# Chlorocebus sabaeus PDCL Phosducin like [A0A0D9RLS8]

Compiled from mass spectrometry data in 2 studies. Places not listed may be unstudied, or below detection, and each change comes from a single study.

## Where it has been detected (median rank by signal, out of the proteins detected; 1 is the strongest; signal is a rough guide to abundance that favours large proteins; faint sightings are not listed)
- Vero E6 cells [rank 2700 of 6100 (1 study)]
- Vero E6 cells (Chlorocebus sabaeus with Severe acute respiratory syndrome coronavirus 2) [rank 2800 of 6100 (1 study)]
- COS-7 cells [rank 3500 of 7900 (1 study)]